## Proteins co-purifying with GFP-tagged ALPH1 from Trypanosoma cruzi epimastigotes

ALPH1 is an ApaH-like phosphatase that removes the 5′ cap from mRNAs in kinetoplastid parasites, which lack the usual decapping enzyme Dcp2. In Trypanosoma brucei it works alongside the 5′-3′ exoribonuclease XRNA and several kinetoplastid-specific proteins. Here T. cruzi Dm28c epimastigotes expressing GFP-tagged ALPH1 were lysed by nitrogen cavitation, and the tagged protein was captured on anti-GFP nanobody beads. Cells expressing GFP alone served as the control.

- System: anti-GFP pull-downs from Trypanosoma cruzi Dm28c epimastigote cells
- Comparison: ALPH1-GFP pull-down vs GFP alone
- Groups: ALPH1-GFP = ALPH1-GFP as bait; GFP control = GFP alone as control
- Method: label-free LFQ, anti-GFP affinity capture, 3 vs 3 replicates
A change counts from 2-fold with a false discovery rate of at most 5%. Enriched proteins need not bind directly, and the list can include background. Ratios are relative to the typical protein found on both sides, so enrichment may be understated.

Of 488 proteins compared, 4 were enriched.

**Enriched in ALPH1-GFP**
- serine/threonine protein phosphatase (C4B63_49g176) | 190×
- 60S acidic ribosomal protein P2 (C4B63_26g1318c) | 11×
- immunodominant antigen (C4B63_52g40) | 8.4×
- conserved hypothetical protein (C4B63_46g53) | 6.5×

Very few proteins are enriched over the GFP-only control. The top one is annotated as a serine/threonine protein phosphatase, the enzyme family ALPH1 belongs to, which fits it being the bait. The exoribonuclease XRNA is not among the enriched proteins.